Protein cargo of extracellular vesicles from unstressed Campylobacter jejuni Bf

Gram-negative bacteria shed vesicles from their outer membrane that carry outer membrane and periplasmic proteins and can deliver virulence factors to host cells. Vesicles were purified from culture supernatants of the aerotolerant clinical C. jejuni strain Bf grown without stress, by filtration, ultracentrifugation and an iodixanol density gradient.

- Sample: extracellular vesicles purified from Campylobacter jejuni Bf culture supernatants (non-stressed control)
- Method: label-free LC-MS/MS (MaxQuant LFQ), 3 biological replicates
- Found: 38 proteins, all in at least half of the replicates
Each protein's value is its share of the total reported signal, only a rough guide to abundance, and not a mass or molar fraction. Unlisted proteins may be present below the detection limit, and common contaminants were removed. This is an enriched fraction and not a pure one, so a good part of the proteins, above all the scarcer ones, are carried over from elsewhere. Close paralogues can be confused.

- Q2LAA0, Major outer membrane protein  320000 ppm
- A0AAD2Z3Q7, Major outer membrane protein  210000 ppm
- A0A5C7E800, Periplasmic protein  79000 ppm
- A0A5Y8Y8X1, DUF2860 domain-containing protein  55000 ppm
- A0A5Y9K5Z7, Nitrate reductase  31000 ppm
- A0A1J6NCZ9, Bifunctional adhesin/ABC transporter aspartate/glutamate-binding protein PEB1a  28000 ppm
- CJJ81176_0126, Penicillin-binding protein activator LpoB  28000 ppm
- A0A1E7NTK3, Tol-Pal system protein TolB  24000 ppm
- A0A1E7NQ43, Peptidylprolyl isomerase PEB4  22000 ppm
- A0A431GBJ7, Chaperonin GroEL  20000 ppm
- napB, Periplasmic nitrate reductase, electron transfer subunit  16000 ppm
- A0A5Y8Y8J0, Fibronectin type III domain-containing protein  13000 ppm
- A0A5Y8XS57, ABC transporter substrate-binding protein  12000 ppm
- A0A3X8UUV6, Periplasmic protein  11000 ppm
- A0A6C7KSZ7, Methyl-accepting chemotaxis protein  11000 ppm
- mapA, Membrane liproprotein MapA  10000 ppm
- A0A5Y1W4M0, PDZ domain-containing protein  10000 ppm
- CJJ81176_0149, Tetratricopeptide repeat protein  8700 ppm
- CJJ81176_0439, Oxidoreductase, putative  7100 ppm
- cadF, Fibronectin-binding protein  6600 ppm
- A0A690V3D0, Serine protease HtrA  6600 ppm
- CJJ81176_1037, High affinity branched-chain amino acid ABC transporter, periplasmic amino acid-binding protein  5700 ppm
- A0A5T0SAU2, Elongation factor Tu  4500 ppm
- A0A5T1W073, Lipoprotein  4400 ppm
- A0A623T8H7, NAD(P)-binding protein  4000 ppm
- CJJ81176_0430, Lipoprotein, putative  3800 ppm
- fldA, Flavodoxin  3700 ppm
- A0A1J6PS18, histidine kinase  3400 ppm
- CJJ81176_0031, Molybdopterin oxidoreductase family protein  3400 ppm
- A0A1J6QKB9, Tungsten ABC transporter substrate-binding protein  3300 ppm
- A0A430XD94, Polyisoprenoid-binding protein  3200 ppm
- CJJ81176_1508, Oxidoreductase, putative  2800 ppm
- hup, DNA-binding protein HU  2400 ppm
- cheV, Chemotaxis protein CheV  2400 ppm
- A0A5T1IJJ3, Amino acid ABC transporter substrate-binding protein  2400 ppm
- A0A381CSK4, Periplasmic protein  2400 ppm
- CJJ81176_0438, Gluconate 2-dehydrogenase subunit 3 family protein  2000 ppm
- cmeC, CmeC  1900 ppm

Two forms of the major outer membrane protein dominate, followed by periplasmic proteins, envelope-associated proteins such as TolB, LpoB and PEB4, and known adhesins including CadF and the aspartate/glutamate-binding adhesin, as expected for outer membrane vesicles. Some cytoplasmic proteins such as GroEL, elongation factor Tu and HU are also detected, as is common in bacterial vesicle preparations.